## MPHOSPH6 Uncharacterized protein in Gallus gallus

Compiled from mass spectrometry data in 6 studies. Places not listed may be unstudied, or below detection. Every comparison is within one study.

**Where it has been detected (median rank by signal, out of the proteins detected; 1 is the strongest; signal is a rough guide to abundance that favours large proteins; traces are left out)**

• chondrogenic micromass culture	rank 2600 of 5900 (1 study)
• DT40 cells	rank 2400 of 5100 (2 studies, 2000 to 2800)
• midbrain	rank 3100 of 5800 (1 study)
• liver	rank 3300 of 5300 (1 study)

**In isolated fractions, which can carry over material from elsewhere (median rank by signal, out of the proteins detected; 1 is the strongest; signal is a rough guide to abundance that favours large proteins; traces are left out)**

• DT40 cells, chromatin	rank 480 of 4200 (1 study)

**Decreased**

• day 15 vs day 1 of chondrogenic culture — chondrogenic micromass cultures from chicken embryonic limb bud chondroprogenitor cells — 2.6-fold (n=3)
• day 6 vs day 1 of chondrogenic culture — chondrogenic micromass cultures from chicken embryonic limb bud chondroprogenitor cells — 7.9-fold (n=3)

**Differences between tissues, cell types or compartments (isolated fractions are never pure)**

• migrasomes (collagen) vs cell body — Gallus gallus embryo cells — 2-fold lower (n=3)
• migrasomes (trypsin) vs cell body — Gallus gallus embryo cells — 2.2-fold lower (n=2)